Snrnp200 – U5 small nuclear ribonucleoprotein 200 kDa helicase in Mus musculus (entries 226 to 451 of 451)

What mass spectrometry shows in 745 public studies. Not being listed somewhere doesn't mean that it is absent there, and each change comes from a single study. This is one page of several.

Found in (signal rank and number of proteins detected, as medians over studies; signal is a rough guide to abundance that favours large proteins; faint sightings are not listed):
• hepatocytes [rank 1000 of 3900 (5 studies, 180 to 2500)]
• bone marrow-derived dendritic cells (Mus musculus with Murine coronavirus) [rank 820 of 2600 (1 study)]
• femur [rank 1300 of 6200 (1 study)]
• 8-cell embryo [rank 1000 of 3900 (2 studies, 870 to 1200)]
• dorsal root ganglion [rank 1400 of 7900 (3 studies, 220 to 1900)]
• pelvis [rank 1300 of 6100 (1 study)]
• colon absorptive progenitor cells [rank 680 of 1600 (1 study)]
• cecum [rank 1100 of 4200 (1 study)]
• medial prefrontal cortex [rank 820 of 2400 (1 study)]
• intestine [rank 1300 of 6000 (4 studies, 480 to 2800)]
• oocytes [rank 1000 of 3600 (4 studies, 760 to 2100)]
• back skin dermis [rank 740 of 1900 (1 study)]
• colon enterocytes [rank 660 of 1500 (1 study)]
• hippocampal CA pyramidal cell layer [rank 1100 of 3800 (1 study)]
• cancer-associated fibroblasts [rank 1300 of 5500 (1 study)]
• Hoxb8-derived macrophages [rank 1300 of 5100 (2 studies, 1100 to 1500)]
• pancreatic islets [rank 1400 of 5900 (5 studies, 670 to 1900)]
• colon crypt stem cells [rank 710 of 1600 (1 study)]
• gonadal adipose tissue [rank 1400 of 6400 (1 study)]
• pancreatic cancer organoids [rank 1300 of 5100 (1 study)]
• suprachiasmatic nucleus [rank 700 of 1500 (1 study)]
• mast cells [rank 1500 of 6600 (1 study)]
• cerebral cortex [rank 1300 of 4800 (14 studies, middle half 710 to 2000)]
• Paneth cells (Mus musculus with Salmonella enterica) [rank 1300 of 4600 (1 study)]
• frontal cortex [rank 1200 of 4200 (1 study)]
• liver [rank 1300 of 5100 (78 studies, middle half 700 to 1800)]
• peritoneal macrophages [rank 1600 of 6800 (1 study)]
• MPC3 cells [rank 950 of 2500 (1 study)]
• pulmonary artery smooth muscle cells [rank 890 of 2200 (1 study)]
• thoracic aorta [rank 1700 of 7900 (1 study)]
• nucleus pulposus [rank 1200 of 4300 (1 study)]
• Paneth cells [rank 1300 of 4600 (1 study)]
• blood myeloid cells [rank 1500 of 6000 (1 study)]
• cultured microglia [rank 1600 of 7000 (1 study)]
• olfactory bulb [rank 1100 of 3200 (2 studies)]
• 3T3-L1 adipocytes [rank 1100 of 3000 (1 study)]
• cone photoreceptors [rank 660 of 1100 (1 study)]
• monocytic MDSCs [rank 860 of 1900 (1 study)]
• cortex [rank 1300 of 4200 (1 study)]
• liver-recruited macrophages [rank 1400 of 4600 (1 study)]
• cerebellum [rank 1200 of 3500 (10 studies, middle half 1100 to 1400)]
• muscle [rank 1200 of 3500 (2 studies, 630 to 1800)]
• morula [rank 1000 of 2400 (4 studies, 780 to 1700)]
• hippocampus [rank 1400 of 4500 (30 studies, middle half 920 to 2100)]
• full-grown oocytes [rank 1300 of 3800 (2 studies, 1200 to 1400)]
• hippocampal neurons [rank 1800 of 7300 (2 studies, 1800 to 1900)]
• RIL-175 cells [rank 930 of 1900 (1 study)]
• Pfa1 embryonic fibroblasts [rank 940 of 1900 (1 study)]
• MII oocytes [rank 1600 of 5200 (3 studies, 1400 to 2100)]
• middle cerebral artery [rank 740 of 1100 (1 study)]
• mammary tumor cells [rank 1200 of 2800 (2 studies, 510 to 1900)]
• intestinal crypts [rank 1400 of 3800 (2 studies, 420 to 2400)]
• sperm [rank 1500 of 4600 (2 studies, 800 to 2300)]
• trachea [rank 770 of 1100 (1 study)]
• skin [rank 1200 of 2700 (3 studies, 1100 to 1200)]
• brown adipose tissue [rank 1600 of 4600 (9 studies, middle half 1200 to 2200)]
• calvarial osteoblasts [rank 1600 of 4800 (1 study)]
• brainstem [rank 1700 of 5000 (2 studies, 1600 to 1800)]
• heart left ventricle [rank 1600 of 4600 (4 studies, 830 to 2900)]
• C2C12 myoblasts [rank 1000 of 1700 (1 study)]
• circle of Willis [rank 1500 of 4000 (1 study)]
• subcutaneous adipose tissue [rank 1900 of 6200 (2 studies, 1400 to 2500)]
• right atrium [rank 1800 of 5500 (2 studies, 1700 to 2000)]
• kidney tubules [rank 1900 of 6100 (2 studies, 1800 to 2000)]
• striatum [rank 1800 of 5400 (6 studies, 520 to 2900)]
• heart [rank 1600 of 4200 (23 studies, middle half 820 to 1900)]
• abscess interface (Mus musculus with Staphylococcus aureus) [rank 1200 of 2200 (1 study)]
• midbrain [rank 1800 of 5100 (1 study)]
• late 2-cell embryo [rank 1900 of 5200 (2 studies, 1800 to 2000)]
• kidney (Mus musculus with Mouse kidney parvovirus) [rank 1200 of 2100 (1 study)]
• aorta [rank 1700 of 4400 (3 studies, 1400 to 2200)]
• late 1-cell embryo [rank 1900 of 5200 (2 studies, 1700 to 2100)]
• gonadal white adipocytes [rank 2300 of 7600 (1 study)]
• lacrimal gland [rank 1000 of 1500 (1 study)]
• left atrium [rank 1900 of 5300 (2 studies, 1900 to 2000)]
• saliva [rank 1400 of 2700 (1 study)]
• 2-cell embryo [rank 1300 of 2200 (1 study)]
• hypothalamus [rank 2300 of 6300 (5 studies, 1300 to 3900)]
• epididymal white adipose tissue [rank 2100 of 5500 (4 studies, 1200 to 3100)]
• sciatic nerve [rank 2100 of 5500 (6 studies, 360 to 2300)]
• synovial fluid [rank 1300 of 2000 (1 study)]
• quadriceps muscle [rank 2000 of 4700 (2 studies, 1600 to 2500)]
• spinal cord [rank 1700 of 3300 (3 studies, 1200 to 2700)]
• cortico-hippocampal neurons [rank 1900 of 3800 (1 study)]
• skeletal muscle [rank 1900 of 3800 (9 studies, middle half 1600 to 2200)]
• muscle-tendon junction [rank 1800 of 3400 (1 study)]
• right ventricle [rank 2200 of 4900 (3 studies, 2200 to 3100)]
• ventral tegmental area [rank 1800 of 3200 (1 study)]
• tendon [rank 1800 of 3000 (2 studies, 1300 to 2200)]
• soleus muscle [rank 2300 of 4900 (4 studies, 1700 to 2500)]
• left ventricle [rank 2300 of 4800 (5 studies, 1500 to 3200)]
• subcutaneous white adipose tissue [rank 2600 of 6100 (3 studies, 1300 to 3800)]
• gastrocnemius muscle [rank 2400 of 4700 (2 studies, 2200 to 2700)]
• tibialis anterior muscle [rank 2000 of 3000 (1 study)]
• primary hepatocytes [rank 2700 of 4900 (2 studies, 1800 to 3500)]
• cultured hippocampal neurons [rank 2500 of 4400 (1 study)]
• nucleus accumbens [rank 2900 of 5400 (1 study)]
• dentate gyrus [rank 2500 of 3800 (2 studies, 1900 to 3100)]

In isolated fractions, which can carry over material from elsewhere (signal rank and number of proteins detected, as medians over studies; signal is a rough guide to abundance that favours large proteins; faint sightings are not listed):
• forebrain excitatory neurons, nucleus [rank 11 of 2100 (1 study)]
• liver, pericentric heterochromatin [rank 19 of 2100 (1 study)]
• early differentiated embryonic stem cells, chromatin [rank 33 of 4200 (1 study)]
• liver, nucleus [rank 30 of 2800 (1 study)]
• brain, nucleus [rank 32 of 3100 (1 study)]
• embryonic stem cells, nuclear extract [rank 34 of 3200 (2 studies, 25 to 44)]
• epiblast stem cells, chromatin [rank 42 of 4000 (1 study)]
• brain, pericentric heterochromatin [rank 37 of 2800 (1 study)]
• embryonic fibroblasts, chromatin gradient fraction 2 [rank 42 of 1900 (1 study)]
• embryonic stem cells, nucleus [rank 69 of 4200 (3 studies, 59 to 320)]
• pancreas, soluble fraction [rank 110 of 4000 (1 study)]
• C2C12 cells, nucleus [rank 140 of 5800 (1 study)]
• embryonic stem cells, chromatin [rank 140 of 3400 (6 studies, 25 to 310)]
• splenic dendritic cells, plasma membrane [rank 89 of 1400 (1 study)]
• pluripotent stem cells, chromatin [rank 180 of 5600 (1 study)]
• retina outer nuclear layer, outer nuclear layer [rank 150 of 3200 (1 study)]
• SCLC cells, extracellular vesicles [rank 140 of 2300 (1 study)]
• testis, 80S ribosomes [rank 110 of 1300 (1 study)]
• pachytene/diplotene/diakinesis spermatocytes, chromatin [rank 140 of 2000 (1 study)]
• RAW264.7 osteoclast-like cells, extracellular vesicles [rank 76 of 610 (1 study)]
• leptotene/zygotene spermatocytes, chromatin [rank 140 of 1700 (1 study)]
• neocortex, 80S ribosomes [rank 190 of 2200 (1 study)]
• mesothelial cells, membranes [rank 330 of 6000 (1 study)]
• embryonic stem cells, mitotic chromosomes [rank 240 of 3100 (1 study)]
• cerebral cortex, synaptoneurosomes [rank 410 of 8600 (1 study)]
• J774 macrophages, light membranes [rank 250 of 3100 (1 study)]
• embryonic stem cells, cytosol [rank 260 of 3300 (1 study)]
• embryonic fibroblasts, chromatin gradient fraction 4 [rank 210 of 1900 (1 study)]
• splenic dendritic cells, intracellular compartment [rank 200 of 1500 (1 study)]
• MH-S cells, extracellular vesicles [rank 370 of 4300 (1 study)]
• small intestinal epithelial cells, membranes [rank 480 of 6400 (1 study)]
• pancreatic cancer cells, culture medium [rank 340 of 2800 (1 study)]
• spinal cord, insoluble fraction [rank 390 of 3800 (1 study)]
• neocortex, polysomes [rank 290 of 2000 (1 study)]
• brown adipose tissue, mitochondria [rank 450 of 4300 (1 study)]
• kidney, extracted fraction [rank 350 of 2300 (1 study)]
• cytotoxic T cells, extracellular vesicles [rank 240 of 1100 (2 studies, 150 to 330)]
• pancreas, extracellular matrix-enriched fraction [rank 270 of 1200 (1 study)]
• iKras PDAC cells, RNA-bound proteins (OOPS interface) [rank 400 of 2600 (1 study)]
• retina, membranes [rank 520 of 4200 (1 study)]
• heart, membranes [rank 570 of 4900 (1 study)]
• MIN6 cells, extracellular vesicles [rank 270 of 1100 (1 study)]
• tail tendon, soluble fraction [rank 420 of 2600 (1 study)]
• induced regulatory T cells, cell surface [rank 410 of 2400 (1 study)]
• hepatic stellate cells, membranes [rank 540 of 3900 (1 study)]
• 8661 pancreatic cancer cells, culture medium [rank 460 of 2600 (1 study)]
• mesothelial cells, cytosol [rank 630 of 4200 (1 study)]
• retina photoreceptor segments, photoreceptor segments [rank 550 of 3000 (1 study)]
• dermal microvascular endothelial cells, extracellular vesicles [rank 590 of 3300 (1 study)]
• bone marrow, cytoplasm [rank 880 of 7300 (1 study)]
• T-cell blasts, exosomes [rank 590 of 3100 (1 study)]
• intestinal organoids, mitochondria [rank 560 of 2700 (1 study)]
• macrophages, ribosomes [rank 420 of 1400 (1 study)]
• iKras PDAC cells, OOPS organic phase [rank 570 of 2600 (1 study)]
• cortical cultures, culture medium (Mus musculus with Human alphaherpesvirus 1) [rank 590 of 2600 (1 study)]
• liver, extracellular matrix [rank 630 of 2800 (1 study)]
• stem cells, chromatin [rank 770 of 4300 (1 study)]
• bone marrow, membranes [rank 1200 of 8500 (1 study)]
• cortical cultures, culture medium [rank 630 of 2500 (1 study)]
• liver, nuclear extract [rank 1100 of 6500 (1 study)]
• bone marrow neutrophils, neutrophil extracellular traps (Mus musculus with SFTS virus) [rank 900 of 4200 (1 study)]
• small intestinal epithelial cells, cytosol [rank 980 of 4900 (1 study)]
• brain endothelial cells, extracellular vesicles [rank 990 of 4900 (1 study)]
• gastrocnemius muscle, soluble fraction [rank 990 of 4300 (1 study)]
• T-cell blasts, T-cell immunological synaptosomes [rank 880 of 3300 (1 study)]
• bone marrow neutrophils, neutrophil extracellular traps [rank 1000 of 4600 (1 study)]
• cancer-associated fibroblasts, culture medium [rank 930 of 3400 (1 study)]
• liver, post-nuclear supernatant [rank 1000 of 3800 (1 study)]
• lung, nuclear extract [rank 1400 of 7400 (1 study)]
• heart left ventricle, soluble fraction [rank 1400 of 5500 (1 study)]
• liver, cytoplasm [rank 1500 of 6600 (1 study)]
• gonadal white adipocytes, culture medium [rank 1600 of 6900 (1 study)]
• cortical neuron soma, soma [rank 1600 of 5800 (1 study)]
• kidney, nuclear extract [rank 2000 of 7200 (1 study)]
• cerebral cortex, cytosol [rank 2300 of 8200 (1 study)]
• brain microvessels, microvascular fragments [rank 2500 of 9100 (1 study)]
• hippocampus, cytosol [rank 2300 of 7800 (1 study)]

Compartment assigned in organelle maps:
• nucleus [liver, RAW264.7 cells]

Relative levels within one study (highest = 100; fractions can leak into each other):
• blastocyst 100, morula 9, 8-cell embryo 2, 1-cell embryo 1, down to 2-cell embryo 1
• thymus 100, spleen 90, lung 8, kidney 5
• blastocyst 100, morula 51, 8-cell embryo 43, MII oocytes 35, down to late 1-cell embryo 26
• microglia 100, cultured microglia 36, BV-2 cells 34
• bone marrow 100, spleen 83, small intestine 64, lung 57, down to heart 22
• dorsal spinal cord 100, paw skin 77, dorsal root ganglion 28, sciatic nerve 22
• fractions of neural stem cells: nucleus 100, whole 24, cytosol 24
• fractions of 4T1 cells: small extracellular vesicles 100, 2800 g pellet 39, large extracellular vesicles 38, blebbisomes 23, down to motile vesicles 5

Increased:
• 8-cell embryo vs 4-cell embryo, in mouse oocytes and preimplantation embryos: 1.6x (n=3)
• trametinib plus nintedanib (7 days) vs untreated, in secreted proteins in concentrated culture supernatant of mouse 9091 pancreatic cancer cells: 1.9x (n=3)
• blastocyst vs full-grown oocyte, in blastocysts from C57BL/6J female x PWK/PhJ male mice, cultured in vitro from 8-cell embryos vs full-grown oocytes of C57BL/6J female mice: 8.1x (n=2)
• Rbm20 R636Q knock-in vs wild type, in NP-40 soluble fraction of left ventricles of 14-17 week old mice: 1.3x (n=6)
• unilateral ureteral obstruction vs sham operation, in kidney of adult mice: 18x (n=5)
• 4F mini-oocytes (day 21) vs in vivo fully grown oocytes, in oocyte-like cells (mini-oocytes) induced in culture from mouse embryonic stem cells vs fully grown oocytes collected from ovaries of mice: 1.9x (n=3)
• 8F mini-oocytes (day 21) vs in vivo fully grown oocytes, in oocyte-like cells (mini-oocytes) induced in culture from mouse embryonic stem cells vs fully grown oocytes collected from ovaries of mice: 1.5x (n=3)
• morula vs 8-cell embryo, in mouse oocytes and pre-implantation embryos, zona pellucida removed: 5.6x (n=2)
• 24 h 2D culture of primary hepatocytes vs whole liver, in primary hepatocytes isolated from liver of adult male C57BL/6NTac mice and 2D-cultured vs liver of adult male C57BL/6NTac mice: 2.4x (n=8)

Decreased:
• 4 weeks vs 1 week of age, in brain of C57BL/6J mice: 1.6x (n=9)
• high-fat diet-induced obesity vs chow-fed control, in inguinal white adipose tissue of adult male C57BL/6J mice: 2.1x (n=5)
• 4 weeks vs 1 week of age, in kidney of C57BL/6J mice: 1.7x (n=10)
• IL-4 vs untreated, in cultured primary mouse mast cells: 1.7x (n=4)
• IgE and IL-4 vs untreated, in cultured primary mouse mast cells: 2x (n=4)
• day 21 vs day 7 of osteogenic differentiation, in matrix vesicles isolated from extracellular matrix of MC3T3-E1 mouse osteoblast cultures: 1.6x (n=3)
• valinomycin vs vehicle, in mouse NIH-3T3 fibroblasts: 2.5x (n=3)
• valinomycin with oleic acid vs valinomycin alone, in mouse NIH-3T3 fibroblasts: quantified only in Valinomycin (n=3)
• postnatal day 5 vs day 2, in oocytes isolated from mouse ovaries: 1.6x (n=6)
• postnatal day 15 vs day 10, in oocytes isolated from mouse ovaries: 1.6x (n=6)

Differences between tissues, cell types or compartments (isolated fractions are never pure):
• MoVes vs small EVs, in extracellular vesicles from mouse 4T1 breast cancer cells: 17x lower (n=3)
• MoVes vs large EVs, in extracellular vesicles from mouse 4T1 breast cancer cells: 8.1x lower (n=3)
• brain capillary fraction vs whole brain lysate, in Mus musculus: 2.5x higher (n=4)
• isolated brain endothelial cells vs full brain tissue, in Mus musculus: 4x higher (n=4)
• secretory progenitors and deep crypt secretory cells vs stem cells, in Mus musculus: 1.7x lower (n=3)
• GFP-positive interneurons vs GFP-negative cells, both sham, in Mus musculus: 1.5x higher (n=6)
• dentate gyrus granule cells vs CA pyramidal cells, in Mus musculus: 2.2x higher (n=2)
• dorsal spinal cord vs dorsal root ganglia, in Mus musculus: 3.6x higher (n=6)
• crypt region (Paneth cell-enriched) vs smooth muscle, in laser-capture microdissected regions of mouse small intestine: 2x higher (n=3)
• villi vs crypts, both pair-fed, in Mus musculus: 1.6x lower (n=7)
• kidney vs liver, ZT4, in Mus musculus nuclear extract: 2.1x lower (n=3)
• kidney vs liver, ZT7, in Mus musculus nuclear extract: 1.8x lower (n=3)
• left atrium vs left ventricle, in heart tissue of mice: 1.6x higher (n=3)
• lung vs liver, ZT7, in Mus musculus nuclear extract: 2.9x lower (n=3)
• nucleus vs whole cell input, in mouse neural stem cells: 4.1x higher (n=4)
• nucleus vs cytosol, in mouse neural stem cells: 4.2x higher (n=4)
• outer nuclear layer vs photoreceptor segments, in control mice, in Mus musculus: 4.1x higher (n=6)
• right atrium vs right ventricle, in heart tissue of mice: 1.7x higher (n=3)
• TIS vs parental cell lysate, in Mus musculus T-cell blasts: 5.4x lower (n=3)
• exosomes vs parental cell lysate, in Mus musculus T-cell blasts: 2x lower (n=3)
• TIS vs parental cell lysate, in Mus musculus T-cell blasts: 3x lower (n=3)

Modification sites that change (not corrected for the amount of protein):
• S1607 phosphorylation (Q6P4T2): ruxolitinib and EPO vs EPO alone, wild-type JAK2, in mouse Ba/F3 pro-B cells expressing JAK2: quantified only in WT RUX+EPO (n=4)
• S26 phosphorylation (Q6P4T2): wild-type ULK1 vs kinase-dead ULK1, in mouse embryonic fibroblast lysate immobilized on beads, on-bead in vitro kinase assay: 16x higher (n=3)